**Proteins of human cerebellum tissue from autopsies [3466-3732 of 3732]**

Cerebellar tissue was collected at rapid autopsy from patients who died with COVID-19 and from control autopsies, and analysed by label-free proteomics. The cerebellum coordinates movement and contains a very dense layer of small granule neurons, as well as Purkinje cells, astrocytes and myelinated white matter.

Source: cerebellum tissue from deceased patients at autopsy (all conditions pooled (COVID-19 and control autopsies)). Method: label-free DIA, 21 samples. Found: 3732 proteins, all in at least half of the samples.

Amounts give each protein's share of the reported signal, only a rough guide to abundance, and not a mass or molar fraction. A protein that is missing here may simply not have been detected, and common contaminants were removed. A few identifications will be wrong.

Glutamine amidotransferase-like class 1 domain-containing protein 1 (GATD1): 3.3 ppm; Plexin domain-containing protein 1 (PLXDC1): 3.3 ppm; Kelch-like protein 22 (KLHL22): 3.3 ppm; Golgi-associated PDZ and coiled-coil motif-containing protein (GOPC): 3.3 ppm; Superkiller complex protein 2 (SKIC2): 3.2 ppm; Dysferlin (DYSF): 3.2 ppm; E3 ubiquitin-protein ligase TRIM32 (TRIM32): 3.2 ppm; Phosphatidylinositol 4,5-bisphosphate 3-kinase catalytic subunit alpha isoform (PIK3CA): 3.2 ppm; Exportin-5 (XPO5): 3.2 ppm; Butyrophilin subfamily 2 member A1 (BTN2A1): 3.2 ppm; Prostaglandin F2 receptor negative regulator (PTGFRN): 3.2 ppm; Potassium/sodium hyperpolarization-activated cyclic nucleotide-gated channel 2 (HCN2): 3.2 ppm; Guanylate-binding protein 1 (GBP1): 3.2 ppm; Methyl-CpG-binding domain protein 1 (MBD1): 3.2 ppm; Transport and Golgi organization protein 1 homolog (MIA3): 3.2 ppm; Liprin-alpha-1 (PPFIA1): 3.2 ppm; Pro-cathepsin H (CTSH): 3.1 ppm.
Ribosomal protein uL24-like (RPL26L1): 3.1 ppm; Diacylglycerol kinase iota (DGKI/DGKZ): 3.1 ppm; Sulfide:quinone oxidoreductase, mitochondrial (SQOR): 3.1 ppm; HIRA-interacting protein 3 (HIRIP3): 3.1 ppm; Serine protease HTRA1 (HTRA1): 3.1 ppm; Calmegin (CLGN): 3.1 ppm; SWI/SNF-related matrix-associated actin-dependent regulator of chromatin subfamily D member 1 (SMARCD1): 3.1 ppm; Target of rapamycin complex subunit LST8 (MLST8): 3.1 ppm; Voltage-dependent T-type calcium channel subunit alpha-1G (CACNA1G): 3 ppm; D-2-hydroxyglutarate dehydrogenase, mitochondrial (D2HGDH): 3 ppm; ATP-sensitive inward rectifier potassium channel 10 (KCNJ10): 3 ppm; Catenin delta-1 (CTNND1): 3 ppm; RNA-binding protein 10 (RBM10): 3 ppm; Small ribosomal subunit protein uS9m (MRPS9): 3 ppm; Peptidyl-prolyl cis-trans isomerase-like 3 (PPIL3): 3 ppm; A-kinase anchor protein SPHKAP (SPHKAP): 3 ppm; Lysophospholipid acyltransferase LPCAT4 (LPCAT4): 3 ppm.
Endoplasmic reticulum-Golgi intermediate compartment protein 3 (ERGIC3): 3 ppm; Brefeldin A-inhibited guanine nucleotide-exchange protein 1 (ARFGEF1): 3 ppm; Histone-lysine N-methyltransferase 2A (KMT2A): 2.9 ppm; Calmodulin-regulated spectrin-associated protein 1 (CAMSAP1): 2.9 ppm; Utrophin (UTRN): 2.9 ppm; Thymidine phosphorylase (TYMP): 2.9 ppm; Epidermal growth factor receptor kinase substrate 8-like protein 2 (EPS8L2): 2.9 ppm; Carnosine synthase 1 (CARNS1): 2.9 ppm; Protein LSM14 homolog B (LSM14B): 2.9 ppm; EGF-containing fibulin-like extracellular matrix protein 1 (EFEMP1): 2.9 ppm; Rho guanine nucleotide exchange factor 11 (ARHGEF11): 2.9 ppm; Kinesin-like protein KIF3B (KIF3B): 2.9 ppm; NADPH oxidase 2 (CYBB): 2.9 ppm; von Willebrand factor A domain-containing protein 8 (VWA8): 2.9 ppm; Actin-related protein 2/3 complex subunit 1B (ARPC1B): 2.9 ppm; Calmin (CLMN): 2.8 ppm; Cadherin-10 (CDH10): 2.8 ppm.
Alpha-1,2-mannosyltransferase ALG9 (ALG9): 2.8 ppm; Serine/threonine-protein kinase 24 (STK24): 2.8 ppm; D-ribitol-5-phosphate cytidylyltransferase (CRPPA): 2.8 ppm; Ester hydrolase C11orf54 (C11orf54): 2.8 ppm; Rho GTPase-activating protein 39 (ARHGAP39): 2.8 ppm; Methylthioribulose-1-phosphate dehydratase (APIP): 2.8 ppm; 6-phosphofructo-2-kinase/fructose-2,6-bisphosphatase 2 (PFKFB2): 2.8 ppm; XK-related protein 6 (XKR6): 2.8 ppm; Liprin-alpha-2 (PPFIA2): 2.8 ppm; Casein kinase I isoform gamma-3 (CSNK1G3): 2.8 ppm; F-box only protein 7 (FBXO7): 2.8 ppm; Translation initiation factor eIF2B subunit gamma (EIF2B3): 2.8 ppm; F-box/LRR-repeat protein 16 (FBXL16): 2.7 ppm; Adhesion G-protein coupled receptor G1 (ADGRG1): 2.7 ppm; Leucine zipper protein 1 (LUZP1): 2.7 ppm; TATA box-binding protein-like 1 (TBPL1): 2.7 ppm; Rho GTPase-activating protein 12 (ARHGAP12): 2.7 ppm.
Collagen alpha-1(XII) chain (COL12A1): 2.7 ppm; Pantothenate kinase 2, mitochondrial (PANK2): 2.7 ppm; 3-oxoacyl-[acyl-carrier-protein] synthase, mitochondrial (OXSM): 2.7 ppm; Transcription elongation factor A protein-like 4 (TCEAL4): 2.6 ppm; Pre-mRNA-splicing regulator WTAP (WTAP): 2.6 ppm; SPRY domain-containing protein 7 (SPRYD7): 2.6 ppm; VPS35 endosomal protein-sorting factor-like (VPS35L): 2.6 ppm; Integrin alpha-6 (ITGA6): 2.6 ppm; Protein PRRC2A (PRRC2A): 2.6 ppm; Serine racemase (SRR): 2.6 ppm; Echinoderm microtubule-associated protein-like 3 (EML3): 2.6 ppm; La-related protein 7 (LARP7): 2.6 ppm; Calcineurin B homologous protein 1 (CHP1): 2.5 ppm; Nucleobindin-2 (NUCB2): 2.5 ppm; Zinc finger protein 512B (ZNF512B): 2.5 ppm; Protein-cysteine N-palmitoyltransferase HHAT-like protein (HHATL): 2.5 ppm; Ribosomal protein S6 kinase alpha-2 (RPS6KA2): 2.5 ppm.
RNA-binding protein 4 (RBM4): 2.5 ppm; Zinc finger protein 521 (ZNF521): 2.5 ppm; Mitochondrial import inner membrane translocase subunit Tim13 (TIMM13): 2.5 ppm; Cytohesin-1 (CYTH1): 2.5 ppm; Ankyrin repeat and SAM domain-containing protein 1A (ANKS1A): 2.5 ppm; ER membrane protein complex subunit 3 (EMC3): 2.4 ppm; 60S ribosomal export protein NMD3 (NMD3): 2.4 ppm; Protein scribble homolog (SCRIB): 2.4 ppm; Prefoldin subunit 5 (PFDN5): 2.4 ppm; Phytanoyl-CoA dioxygenase domain-containing protein 1 (PHYHD1): 2.4 ppm; Phosphatidylinositol 3-kinase regulatory subunit alpha (PIK3R1): 2.4 ppm; SEC23-interacting protein (SEC23IP): 2.4 ppm; Glycerophosphocholine phosphodiesterase GPCPD1 (GPCPD1): 2.4 ppm; Alpha-endosulfine (ENSA): 2.4 ppm; Protein Njmu-R1 (C17orf75): 2.4 ppm; Cyclin-dependent kinase 16 (CDK16): 2.4 ppm; ADP-ribosylation factor-binding protein GGA3 (GGA3): 2.3 ppm.
Kinesin heavy chain isoform 5A (KIF5A): 2.3 ppm; Signal recognition particle receptor subunit alpha (SRPRA): 2.3 ppm; RNA-binding protein Nova-2 (NOVA2): 2.3 ppm; COMM domain-containing protein 4 (COMMD4): 2.3 ppm; Nectin-2 (NECTIN2): 2.3 ppm; Serine/threonine-protein kinase MARK1 (MARK1): 2.3 ppm; Microfibrillar-associated protein 1 (MFAP1): 2.3 ppm; Trafficking protein particle complex subunit 14 (TRAPPC14): 2.2 ppm; Replication factor C subunit 3 (RFC3): 2.2 ppm; Vacuolar protein sorting-associated protein 28 homolog (VPS28): 2.2 ppm; Formin-binding protein 1-like (FNBP1L): 2.2 ppm; Striatin (STRN): 2.2 ppm; ADP-ribosyl cyclase/cyclic ADP-ribose hydrolase 1 (CD38): 2.2 ppm; Large ribosomal subunit protein P2 (RPLP2): 2.2 ppm; SWI/SNF-related matrix-associated actin-dependent regulator of chromatin subfamily D member 3 (SMARCD3): 2.2 ppm; Cell growth-regulating nucleolar protein (LYAR): 2.2 ppm; Mth938 domain-containing protein (AAMDC): 2.2 ppm.
BTB/POZ domain-containing protein 17 (BTBD17): 2.2 ppm; Splicing factor, arginine/serine-rich 19 (SCAF1): 2.1 ppm; DNA replication licensing factor MCM3 (MCM3): 2.1 ppm; Protein MTSS 1 (MTSS1): 2.1 ppm; Signal-induced proliferation-associated 1-like protein 1 (SIPA1L1): 2.1 ppm; 5'-AMP-activated protein kinase subunit beta-2 (PRKAB2): 2.1 ppm; Heat shock 70 kDa protein 12B (HSPA12B): 2.1 ppm; Protein farnesyltransferase subunit beta (FNTB): 2 ppm; Sodium/hydrogen exchanger 1 (SLC9A1): 2 ppm; BTB/POZ domain-containing protein 8 (BTBD8): 2 ppm; 5-hydroxymethyl-dUMP N-hydrolase (DNPH1): 2 ppm; Lysine-specific histone demethylase 1A (KDM1A): 2 ppm; Nuclear pore complex protein Nup98-Nup96 (NUP98): 2 ppm; Coiled-coil domain-containing protein 177 (CCDC177): 2 ppm; Integral membrane protein 2C (ITM2C): 2 ppm; WASH complex subunit 2A (WASHC2A/WASHC2C): 2 ppm; NHL repeat-containing protein 2 (NHLRC2): 2 ppm.
Protein ELYS (AHCTF1): 2 ppm; BH3-interacting domain death agonist (BID): 2 ppm; Protein FAM171A2 (FAM171A2): 2 ppm; Clavesin-1 (CLVS1): 2 ppm; LLGL scribble cell polarity complex component 2 (LLGL2): 2 ppm; Ras-specific guanine nucleotide-releasing factor 1 (RASGRF1): 2 ppm; SH2B adapter protein 1 (SH2B1): 1.9 ppm; Trafficking protein particle complex subunit 8 (TRAPPC8): 1.9 ppm; Alpha-2A adrenergic receptor (ADRA2A): 1.9 ppm; Holocytochrome c-type synthase (HCCS): 1.9 ppm; Collagen alpha-1(XIV) chain (COL14A1): 1.9 ppm; Histone-lysine N-methyltransferase SETMAR (SETMAR): 1.9 ppm; Protein SERAC1 (SERAC1): 1.9 ppm; Prothrombin (F2): 1.9 ppm; Tubby protein homolog (TUB): 1.8 ppm; Coiled-coil domain-containing protein 43 (CCDC43): 1.8 ppm; Translational activator of cytochrome c oxidase 1 (TACO1): 1.8 ppm.
Protein phosphatase 1E (PPM1E): 1.8 ppm; Ankyrin repeat and sterile alpha motif domain-containing protein 1B (ANKS1B): 1.8 ppm; 2'-5'-oligoadenylate synthase 3 (OAS3): 1.8 ppm; ATP-binding cassette sub-family B member 10, mitochondrial (ABCB10): 1.8 ppm; Importin-9 (IPO9): 1.8 ppm; Zinc finger protein 362 (ZNF362/ZNF384): 1.8 ppm; Metastasis-associated protein MTA2 (MTA2): 1.7 ppm; Pyrroline-5-carboxylate reductase 3 (PYCR3): 1.7 ppm; Pre-mRNA-splicing factor 38B (PRPF38B): 1.7 ppm; RNA-binding protein FXR1 (FXR1): 1.6 ppm; Rho guanine nucleotide exchange factor 17 (ARHGEF17): 1.6 ppm; Zinc finger protein 483 (ZNF483): 1.6 ppm; Inner nuclear membrane protein Man1 (LEMD3): 1.6 ppm; Kinesin light chain 4 (KLC4): 1.6 ppm; General transcription factor IIF subunit 1 (GTF2F1): 1.6 ppm; U4/U6 small nuclear ribonucleoprotein Prp4 (PRPF4): 1.6 ppm; Cysteine and glycine-rich protein 2 (CSRP2): 1.5 ppm.
Syntaxin-2 (STX2): 1.5 ppm; Golgin subfamily A member 2 (GOLGA2): 1.5 ppm; Protein AHNAK2 (AHNAK2): 1.5 ppm; Ubiquitin-like protein 4A (UBL4A): 1.5 ppm; Atrophin-1 (ATN1): 1.5 ppm; RNA polymerase-associated protein RTF1 homolog (RTF1): 1.5 ppm; Translation initiation factor IF-2, mitochondrial (MTIF2): 1.5 ppm; Phosphatidylinositol 4-phosphate 5-kinase type-1 alpha (PIP5K1A): 1.4 ppm; Protein odr-4 homolog (ODR4): 1.4 ppm; EVI5-like protein (EVI5L): 1.4 ppm; Type 1 phosphatidylinositol 4,5-bisphosphate 4-phosphatase (PIP4P1): 1.4 ppm; E3 ubiquitin-protein ligase TRIP12 (TRIP12): 1.4 ppm; Switch-associated protein 70 (SWAP70): 1.4 ppm; GTP cyclohydrolase 1 feedback regulatory protein (GCHFR): 1.4 ppm; Negative elongation factor E (NELFE): 1.4 ppm; Phosphorylase b kinase regulatory subunit alpha, skeletal muscle isoform (PHKA1): 1.4 ppm; E3 ubiquitin-protein ligase Itchy homolog (ITCH): 1.4 ppm.
Junctophilin-3 (JPH3): 1.4 ppm; 3',5'-cyclic-AMP phosphodiesterase 4B (PDE4B): 1.3 ppm; Chromosome alignment-maintaining phosphoprotein 1 (CHAMP1): 1.3 ppm; Enoyl-CoA delta isomerase 2 (ECI2): 1.3 ppm; Splicing factor 3B subunit 4 (SF3B4): 1.3 ppm; Tumor necrosis factor receptor superfamily member 16 (NGFR): 1.3 ppm; Transmembrane protein 222 (TMEM222): 1.3 ppm; Carboxypeptidase M (CPM): 1.3 ppm; Acyl-CoA-binding domain-containing protein 5 (ACBD5): 1.3 ppm; Probable serine carboxypeptidase CPVL (CPVL): 1.3 ppm; Protein phosphatase 1L (PPM1L): 1.3 ppm; Laminin subunit alpha-4 (LAMA4): 1.2 ppm; Palladin (PALLD): 1.2 ppm; Regulator of MON1-CCZ1 complex (RMC1): 1.2 ppm; 28S rRNA (cytosine(4447)-C(5))-methyltransferase (NOP2): 1.2 ppm; PCI domain-containing protein 2 (PCID2): 1.2 ppm; Protein phosphatase 1 regulatory inhibitor subunit 16B (PPP1R16B): 1.2 ppm.
NADH dehydrogenase (ubiquinone) complex I, assembly factor 6 (NDUFAF6): 1.2 ppm; Tetratricopeptide repeat protein 5 (TTC5): 1.2 ppm; DNA repair protein RAD50 (RAD50): 1.2 ppm; Regulator of nonsense transcripts 2 (UPF2): 1.2 ppm; Eukaryotic translation initiation factor 3 subunit M (EIF3M): 1.2 ppm; Protein LZIC (LZIC): 1.2 ppm; Zinc finger protein 687 (ZNF687): 1.2 ppm; Exportin-4 (XPO4): 1.1 ppm; DNA replication licensing factor MCM2 (MCM2): 1.1 ppm; Large ribosomal subunit protein mL48 (MRPL48): 1.1 ppm; Ubiquitin carboxyl-terminal hydrolase 8 (USP8): 1.1 ppm; Biorientation of chromosomes in cell division protein 1-like 1 (BOD1L1): 1 ppm; Small acidic protein (SMAP): 1 ppm; General transcription factor 3C polypeptide 1 (GTF3C1): 1 ppm; Coxsackievirus and adenovirus receptor (CXADR): 1 ppm; RNA polymerase-associated protein LEO1 (LEO1): 0.99 ppm; MYND-type zinc finger-containing chromatin reader ZMYND8 (ZMYND8): 0.99 ppm.
PX domain-containing protein kinase-like protein (PXK): 0.99 ppm; Phenazine biosynthesis-like domain-containing protein (PBLD): 0.98 ppm; Telomere-associated protein RIF1 (RIF1): 0.98 ppm; Microtubule cross-linking factor 1 (MTCL1): 0.9 ppm; UDP-N-acetylhexosamine pyrophosphorylase (UAP1): 0.9 ppm; Ubiquitin-conjugating enzyme E2 E2 (UBE2E2): 0.88 ppm; Protein FAM171A1 (FAM171A1): 0.88 ppm; Double-stranded RNA-binding protein Staufen homolog 2 (STAU2): 0.86 ppm; Protein PML (PML): 0.86 ppm; Focadhesin (FOCAD): 0.86 ppm; Vacuolar fusion protein CCZ1 homolog B (CCZ1B/CCZ1): 0.86 ppm; Phosphofurin acidic cluster sorting protein 2 (PACS2): 0.84 ppm; Protein lifeguard 3 (TMBIM1): 0.84 ppm; Complement component C8 alpha chain (C8A): 0.83 ppm; Zinc finger protein 331 (ZNF331): 0.81 ppm; Zinc finger CCCH domain-containing protein 15 (ZC3H15): 0.8 ppm; Ephrin type-B receptor 2 (EPHB2): 0.79 ppm.
Arf-GAP with SH3 domain, ANK repeat and PH domain-containing protein 2 (ASAP2): 0.78 ppm; PHD finger protein 6 (PHF6): 0.78 ppm; Disabled homolog 2-interacting protein (DAB2IP): 0.77 ppm; Unconventional myosin-Ib (MYO1B): 0.75 ppm; Peptidyl-prolyl cis-trans isomerase FKBP5 (FKBP5): 0.71 ppm; A-kinase anchor protein 8 (AKAP8): 0.71 ppm; Protein C-mannosyl-transferase DPY19L3 (DPY19L3): 0.69 ppm; NEDD8 ultimate buster 1 (NUB1): 0.68 ppm; Transmembrane protein 151B (TMEM151B): 0.68 ppm; BCL2/adenovirus E1B 19 kDa protein-interacting protein 3 (BNIP3): 0.68 ppm; Melanoma inhibitory activity protein 2 (MIA2): 0.58 ppm; Phosphatidylinositol 4-phosphate 3-kinase C2 domain-containing subunit alpha (PIK3C2A): 0.54 ppm; Cysteine protease ATG4B (ATG4B): 0.52 ppm; Nucleoporin NUP188 (NUP188): 0.49 ppm; Capping protein, Arp2/3 and myosin-I linker protein 2 (CARMIL2): 0.47 ppm; SLIT-ROBO Rho GTPase-activating protein 1 (SRGAP1): 0.47 ppm; Zinc finger ZZ-type and EF-hand domain-containing protein 1 (ZZEF1): 0.46 ppm.
Bifunctional 3'-phosphoadenosine 5'-phosphosulfate synthase 1 (PAPSS1): 0.45 ppm; Protein kinase C iota type (PRKCI): 0.45 ppm; Voltage-dependent N-type calcium channel subunit alpha-1B (CACNA1B): 0.44 ppm; Diacylglycerol O-acyltransferase 1 (DGAT1): 0.44 ppm; Serine/threonine-protein phosphatase 6 regulatory ankyrin repeat subunit B (ANKRD44): 0.42 ppm; Golgi reassembly-stacking protein 2 (GORASP2): 0.38 ppm; Importin-11 (IPO11): 0.37 ppm; Plakophilin-2 (PKP2): 0.31 ppm; DNA repair protein XRCC1 (XRCC1): 0.29 ppm; Tether containing UBX domain for GLUT4 (ASPSCR1): 0.29 ppm; Metaxin-3 (MTX3): 0.23 ppm; Ubiquitin carboxyl-terminal hydrolase 48 (USP48): 0.2 ppm.